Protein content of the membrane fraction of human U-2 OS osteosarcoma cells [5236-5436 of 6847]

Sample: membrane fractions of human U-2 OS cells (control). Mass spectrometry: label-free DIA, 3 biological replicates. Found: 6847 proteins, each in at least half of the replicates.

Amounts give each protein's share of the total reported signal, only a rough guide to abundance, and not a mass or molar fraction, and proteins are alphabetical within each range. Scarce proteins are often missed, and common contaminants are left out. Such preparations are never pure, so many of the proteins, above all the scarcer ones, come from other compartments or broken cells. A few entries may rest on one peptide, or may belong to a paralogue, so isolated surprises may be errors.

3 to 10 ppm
symbol	accession	protein_name	usual_location
ABCC10	Q5T3U5	ATP-binding cassette sub-family C member 10	cell membrane and basolateral cell membrane
ABI2	Q9NYB9	Abl interactor 2	cytoplasm and nucleus
ACE	P12821	Angiotensin-converting enzyme	cell membrane and cytoplasm
ACOT4	Q8N9L9	Peroxisomal succinyl-coenzyme A thioesterase	peroxisome
AFG2A	Q8NB90	ATPase family gene 2 protein homolog A	cytoplasm and mitochondrion
AGPAT5	Q9NUQ2	1-acyl-sn-glycerol-3-phosphate acyltransferase epsilon	endoplasmic reticulum and nucleus
AIG1	Q9NVV5	Androgen-induced gene 1 protein	cell membrane
AKAP1	Q92667	A-kinase anchor protein 1, mitochondrial	mitochondrion
ALKBH1	Q13686	Nucleic acid dioxygenase ALKBH1	nucleus and mitochondrion
ANGEL2	Q5VTE6	Protein angel homolog 2	
ANKFY1	Q9P2R3	Rabankyrin-5	cytoplasm and endosome membrane
ANKRD23	Q86SG2	Ankyrin repeat domain-containing protein 23	nucleus
AP3M1	Q9Y2T2	AP-3 complex subunit mu-1	Golgi and cytoplasmic vesicle membrane
AP4S1	Q9Y587	AP-4 complex subunit sigma-1	Golgi
AP5Z1	O43299	AP-5 complex subunit zeta-1	cytoplasm and nucleus
ARHGAP12	Q8IWW6	Rho GTPase-activating protein 12	
ARL5B	Q96KC2	ADP-ribosylation factor-like protein 5B	
ASB3	Q9Y575	Ankyrin repeat and SOCS box protein 3	cytoplasm
ATF2	P15336	Cyclic AMP-dependent transcription factor ATF-2	nucleus and cytoplasm
BAP1	Q92560	Ubiquitin carboxyl-terminal hydrolase BAP1	cytoplasm and nucleus
BCL7C	Q8WUZ0	B-cell CLL/lymphoma 7 protein family member C	
BORCS7	Q96B45	BLOC-1-related complex subunit 7	lysosome
BRCA1	P38398	Breast cancer type 1 susceptibility protein	nucleus and chromosome
BUB1	O43683	Mitotic checkpoint serine/threonine-protein kinase BUB1	nucleus and chromosome
C1orf122	Q6ZSJ8	Uncharacterized protein C1orf122	
C1orf198	Q9H425	Uncharacterized protein C1orf198	cytoplasm
CA11	O75493	Carbonic anhydrase-related protein 11	secreted
CERCAM	Q5T4B2	Inactive glycosyltransferase 25 family member 3	endoplasmic reticulum
CETN1	Q12798	Centrin-1	cytoplasm and cytoskeleton
CIB1	Q99828	Calcium and integrin-binding protein 1	membrane and cell membrane
CLCA3P	Q9Y6N3	Calcium-activated chloride channel regulator family member 3	
CLN3	Q13286	Battenin	lysosome and late endosome
CLN5	O75503	Bis(monoacylglycero)phosphate synthase CLN5	lysosome and membrane
CLSTN1	O94985	Calsyntenin-1	postsynaptic cell membrane and endoplasmic reticulum
COA1	Q9GZY4	Cytochrome c oxidase assembly factor 1 homolog	mitochondrion
COG2	Q14746	Conserved oligomeric Golgi complex subunit 2	Golgi
COG4	Q9H9E3	Conserved oligomeric Golgi complex subunit 4	cytoplasm and cytosol
COMMD1	Q8N668	COMM domain-containing protein 1	nucleus and cytoplasm
COPS7A	Q9UBW8	COP9 signalosome complex subunit 7a	cytoplasm and nucleus
COX11	Q9Y6N1	Cytochrome c oxidase assembly protein COX11, mitochondrial	mitochondrion
CRAT	P43155	Carnitine O-acetyltransferase	endoplasmic reticulum and peroxisome
D2HGDH	Q8N465	D-2-hydroxyglutarate dehydrogenase, mitochondrial	mitochondrion
DCSTAMP	Q9H295	Dendritic cell-specific transmembrane protein	cell membrane and endoplasmic reticulum
DDX25	Q9UHL0	ATP-dependent RNA helicase DDX25	cytoplasm and nucleus
DEPDC5	O75140	GATOR1 complex protein DEPDC5	lysosome and cytoplasm
DNAJC15	Q9Y5T4	DnaJ homolog subfamily C member 15	mitochondrion
DRP2	Q13474	Dystrophin-related protein 2	postsynaptic density and cell projection
DTX3L	Q8TDB6	E3 ubiquitin-protein ligase DTX3L	cytoplasm and nucleus
EDRF1	Q3B7T1	Erythroid differentiation-related factor 1	nucleus
EIF2AK4	Q9P2K8	eIF-2-alpha kinase GCN2	cytoplasm
ENPP6	Q6UWR7	Glycerophosphocholine cholinephosphodiesterase ENPP6	cell membrane
EPS8	Q12929	Epidermal growth factor receptor kinase substrate 8	cytoplasm and cell cortex
ERCC5	P28715	DNA excision repair protein ERCC-5	nucleus and chromosome
FAM118A	Q9NWS6	Protein FAM118A	membrane
FBLL1	A6NHQ2	RNA 2'-O-methyltransferase FBLL1	nucleus and nucleolus
FGFR1OP2	Q9NVK5	FGFR1 oncogene partner 2	cytoplasm
FHIP2A	Q5W0V3	FHF complex subunit HOOK interacting protein 2A	
FMNL1	O95466	Formin-like protein 1	cytoplasm and cell membrane
GCAT	O75600	2-amino-3-ketobutyrate coenzyme A ligase, mitochondrial	mitochondrion and nucleus
GGCT	O75223	Gamma-glutamylcyclotransferase	
GLCE	O94923	D-glucuronyl C5-epimerase	Golgi
GLUD2	P49448	Glutamate dehydrogenase 2, mitochondrial	mitochondrion
GOLPH3L	Q9H4A5	Golgi phosphoprotein 3-like	Golgi
GPKOW	Q92917	G-patch domain and KOW motifs-containing protein	nucleus
GPN1	Q9HCN4	GPN-loop GTPase 1	cytoplasm and nucleus
GPR155	Q7Z3F1	Lysosomal cholesterol signaling protein	lysosome
GTPBP1	O00178	GTP-binding protein 1	cytoplasm
HLA-E	P13747	HLA class I histocompatibility antigen, alpha chain E	cell membrane and Golgi
IAH1	Q2TAA2	Isoamyl acetate-hydrolyzing esterase 1 homolog	
IDS	P22304	Iduronate 2-sulfatase	lysosome
IL1RAP	Q9NPH3	Interleukin-1 receptor accessory protein	cell membrane and secreted
ING3	Q9NXR8	Inhibitor of growth protein 3	nucleus
INTS8	Q75QN2	Integrator complex subunit 8	nucleus and chromosome
ITGB3BP	Q13352	Centromere protein R	nucleus and chromosome
IWS1	Q96ST2	Protein IWS1 homolog	nucleus
JAK3	P52333	Tyrosine-protein kinase JAK3	endomembrane system and cytoplasm
KIF1B	O60333	Kinesin-like protein KIF1B	cytoplasm and cytoskeleton
KIFC1	Q9BW19	Kinesin-like protein KIFC1	nucleus and cytoplasm
LETMD1	Q6P1Q0	LETM1 domain-containing protein 1	mitochondrion and nucleus
LGALS7	P47929	Galectin-7	cytoplasm and nucleus
LIX1L	Q8IVB5	LIX1-like protein	
LRRC8D	Q7L1W4	Volume-regulated anion channel subunit LRRC8D	cell membrane and endoplasmic reticulum
MAGEB4	O15481	Melanoma-associated antigen B4	cytoplasm
MED16	Q9Y2X0	Mediator of RNA polymerase II transcription subunit 16	nucleus
MED25	Q71SY5	Mediator of RNA polymerase II transcription subunit 25	nucleus
MEN1	O00255	Menin	nucleus
METTL23	Q86XA0	Histone-arginine methyltransferase METTL23	nucleus and cytoplasm
MFAP2	P55001	Microfibrillar-associated protein 2	secreted and extracellular space
MFSD1	Q9H3U5	Lysosomal dipeptide transporter MFSD1	lysosome
MIER1	Q8N108	Mesoderm induction early response protein 1	nucleus and cytoplasm
MMTAG2	Q9BU76	Multiple myeloma tumor-associated protein 2	
MYO18A	Q92614	Unconventional myosin-XVIIIa	Golgi and cytoplasm
NAA20	P61599	N-alpha-acetyltransferase 20	cytoplasm and nucleus
NAPB	Q9H115	Beta-soluble NSF attachment protein	membrane
NCF1B	A6NI72	Putative neutrophil cytosol factor 1B	cytoplasm
NDUFV3	P56181	NADH dehydrogenase [ubiquinone] flavoprotein 3, mitochondrial	mitochondrion
NID1	P14543	Nidogen-1	secreted and extracellular space
NLRP2	Q9NX02	NACHT, LRR and PYD domains-containing protein 2	cytoplasm
NPC1L1	Q9UHC9	NPC1-like intracellular cholesterol transporter 1	apical cell membrane and cell membrane
NPTXR	O95502	Neuronal pentraxin receptor	membrane
NR2F6	P10588	Nuclear receptor subfamily 2 group F member 6	nucleus
NSMCE2	Q96MF7	E3 SUMO-protein ligase NSE2	nucleus and chromosome
NSUN6	Q8TEA1	tRNA (cytosine(72)-C(5))-methyltransferase NSUN6	cytoplasm
NUS1	Q96E22	Dehydrodolichyl diphosphate synthase complex subunit NUS1	endoplasmic reticulum
OSTM1	Q86WC4	Osteopetrosis-associated transmembrane protein 1	lysosome
PACS1	Q6VY07	Phosphofurin acidic cluster sorting protein 1	Golgi
PARP12	Q9H0J9	Protein mono-ADP-ribosyltransferase PARP12	nucleus and Golgi
PCDHA8	Q9Y5H6	Protocadherin alpha-8	cell membrane
PCDHGC3	Q9UN70	Protocadherin gamma-C3	cell membrane
PFKFB2	O60825	6-phosphofructo-2-kinase/fructose-2,6-bisphosphatase 2	
PIGW	Q7Z7B1	Glucosaminyl-phosphatidylinositol-acyltransferase PIGW	endoplasmic reticulum
PLA2G4A	P47712	Cytosolic phospholipase A2	cytoplasm and Golgi
PLAU	P00749	Urokinase-type plasminogen activator	secreted
PMEPA1	Q969W9	Protein TMEPAI	early endosome membrane and Golgi
PMF1	Q6P1K2	Polyamine-modulated factor 1	nucleus and chromosome
POLR1G	O15446	DNA-directed RNA polymerase I subunit RPA34	nucleus and nucleolus
POLR2G	P62487	DNA-directed RNA polymerase II subunit RPB7	nucleus
POLR3A	O14802	DNA-directed RNA polymerase III subunit RPC1	nucleus and cytoplasm
PPP1R12C	Q9BZL4	Protein phosphatase 1 regulatory subunit 12C	cytoplasm and cytoskeleton
PPP1R9A	Q9ULJ8	Neurabin-1	cytoplasm and cytoskeleton
PRCC	Q92733	Proline-rich protein PRCC	nucleus
PROS1	P07225	Vitamin K-dependent protein S	secreted
PSG4	Q00888	Pregnancy-specific beta-1-glycoprotein 4	secreted
PTP4A1	Q93096	Protein tyrosine phosphatase type IVA 1	cell membrane and early endosome
PTPRJ	Q12913	Receptor-type tyrosine-protein phosphatase eta	cell membrane and cell projection
PYM1	Q9BRP8	Partner of Y14 and mago	cytoplasm and nucleus
Q6ZSR9	Q6ZSR9	Uncharacterized protein FLJ45252	
QPRT	Q15274	Nicotinate-nucleotide pyrophosphorylase [carboxylating]	
QTRT1	Q9BXR0	Queuine tRNA-ribosyltransferase catalytic subunit 1	cytoplasm and mitochondrion
RABEP1	Q15276	Rab GTPase-binding effector protein 1	cytoplasm and early endosome
RAD18	Q9NS91	E3 ubiquitin-protein ligase RAD18	nucleus and cytoplasm
RASSF1	Q9NS23	Ras association domain-containing protein 1	cytoplasm and cytoskeleton
RASSF8	Q8NHQ8	Ras association domain-containing protein 8	
RBL1	P28749	Retinoblastoma-like protein 1	nucleus
RFK	Q969G6	Riboflavin kinase	cytoplasm
ROMO1	P60602	Reactive oxygen species modulator 1	mitochondrion
RPRM	Q9NS64	Protein reprimo	cytoplasm and membrane
RSRC1	Q96IZ7	Serine/Arginine-related protein 53	nucleus and cytoplasm
RUNX1	Q01196	Runt-related transcription factor 1	nucleus
S100A16	Q96FQ6	Protein S100-A16	nucleus and nucleolus
SAE1	Q9UBE0	SUMO-activating enzyme subunit 1	nucleus
SAP30BP	Q9UHR5	SAP30-binding protein	nucleus
SERPING1	P05155	Plasma protease C1 inhibitor	secreted
SFSWAP	Q12872	Splicing factor, suppressor of white-apricot homolog	nucleus
SGMS2	Q8NHU3	Phosphatidylcholine:ceramide cholinephosphotransferase 2	cell membrane and Golgi
SHMT1	P34896	Serine hydroxymethyltransferase, cytosolic	cytoplasm
SIDT2	Q8NBJ9	SID1 transmembrane family member 2	lysosome and cell membrane
SIN3B	O75182	Paired amphipathic helix protein Sin3b	nucleus
SIRT5	Q9NXA8	NAD-dependent protein deacylase sirtuin-5, mitochondrial	mitochondrion and cytoplasm
SLAIN2	Q9P270	SLAIN motif-containing protein 2	cytoplasm and cytoskeleton
SLC1A6	P48664	Excitatory amino acid transporter 4	cell membrane
SLC35D1	Q9NTN3	Nucleotide sugar transporter SLC35D1	endoplasmic reticulum
SLC39A6	Q13433	Zinc transporter ZIP6	cell membrane and cell projection
SMAD5-AS1	Q9Y6J3	SMAD5 antisense gene protein 1	
SMARCAL1	Q9NZC9	SWI/SNF-related matrix-associated actin-dependent regulator of chromatin subfamily A-like protein 1	nucleus
SMARCD3	Q6STE5	SWI/SNF-related matrix-associated actin-dependent regulator of chromatin subfamily D member 3	nucleus
SMG8	Q8ND04	Nonsense-mediated mRNA decay factor SMG8	
SNX27	Q96L92	Sorting nexin-27	early endosome membrane and cytoplasm
SPATS2	Q86XZ4	Spermatogenesis-associated serine-rich protein 2	cytoplasm
ST3GAL1	Q11201	CMP-N-acetylneuraminate-beta-galactosamide-alpha-2,3-sialyltransferase 1	Golgi and secreted
STARD5	Q9NSY2	StAR-related lipid transfer protein 5	
STK38	Q15208	Serine/threonine-protein kinase 38	nucleus and cytoplasm
STXBP5	Q5T5C0	Syntaxin-binding protein 5	cytoplasm and cell membrane
SUFU	Q9UMX1	Suppressor of fused homolog	cytoplasm and nucleus
SUSD5	O60279	Sushi domain-containing protein 5	membrane
SYNPO2	Q9UMS6	Synaptopodin-2	nucleus and cytoplasm
TAF10	Q12962	Transcription initiation factor TFIID subunit 10	nucleus
TAFAZZIN	Q16635	Tafazzin	mitochondrion and cytoplasm
TARBP2	Q15633	RISC-loading complex subunit TARBP2	cytoplasm and perinuclear region
TAS1R1	Q7RTX1	Taste receptor type 1 member 1	cell membrane
TASOR2	Q5VWN6	Protein TASOR 2	
TMEM101	Q96IK0	Transmembrane protein 101	membrane
TMEM18	Q96B42	Transmembrane protein 18	cytoplasm and nucleus
TMEM35B	Q8NCS4	Transmembrane protein 35B	membrane
TMUB1	Q9BVT8	Transmembrane and ubiquitin-like domain-containing protein 1	membrane and postsynaptic cell membrane
TNFAIP2	Q03169	Tumor necrosis factor alpha-induced protein 2	
TNFRSF12A	Q9NP84	Tumor necrosis factor receptor superfamily member 12A	membrane
TNFSF4	P23510	Tumor necrosis factor ligand superfamily member 4	membrane
TNRC6A	Q8NDV7	Trinucleotide repeat-containing gene 6A protein	cytoplasm and p-body
TOB2	Q14106	Protein Tob2	cytoplasm
TRAPPC1	Q9Y5R8	Trafficking protein particle complex subunit 1	Golgi and endoplasmic reticulum
TRIM3	O75382	Tripartite motif-containing protein 3	cytoplasm and early endosome
TRIM47	Q96LD4	E3 ubiquitin-protein ligase TRIM47	cytoplasm and nucleus
TRUB1	Q8WWH5	Pseudouridylate synthase TRUB1	nucleus and cytoplasm
TSSC4	Q9Y5U2	U5 small nuclear ribonucleoprotein TSSC4	nucleus and cytoplasm
UBE2V2	Q15819	Ubiquitin-conjugating enzyme E2 variant 2	
UBR2	Q8IWV8	E3 ubiquitin-protein ligase UBR2	nucleus and chromosome
UCHL3	P15374	Ubiquitin carboxyl-terminal hydrolase isozyme L3	cytoplasm
USP3	Q9Y6I4	Ubiquitin carboxyl-terminal hydrolase 3	nucleus and cytoplasm
VAMP5	O95183	Vesicle-associated membrane protein 5	cell membrane and endomembrane system
VPS13A	Q96RL7	Intermembrane lipid transfer protein VPS13A	mitochondrion and endoplasmic reticulum
WDR6	Q9NNW5	tRNA (34-2'-O)-methyltransferase regulator WDR6	cytoplasm
YY1	P25490	Transcriptional repressor protein YY1	nucleus
ZBTB20	Q9HC78	Zinc finger and BTB domain-containing protein 20	nucleus
ZCCHC10	Q8TBK6	Zinc finger CCHC domain-containing protein 10	
ZGPAT	Q8N5A5	Zinc finger CCCH-type with G patch domain-containing protein	nucleus
ZNF416	Q9BWM5	Zinc finger protein 416	nucleus
ZNF503	Q96F45	Zinc finger protein 503	nucleus
ZNRF1	Q8ND25	E3 ubiquitin-protein ligase ZNRF1	endosome and lysosome
ZRANB2	O95218	Zinc finger Ran-binding domain-containing protein 2	nucleus
ZYG11B	Q9C0D3	Protein zyg-11 homolog B	cytoplasm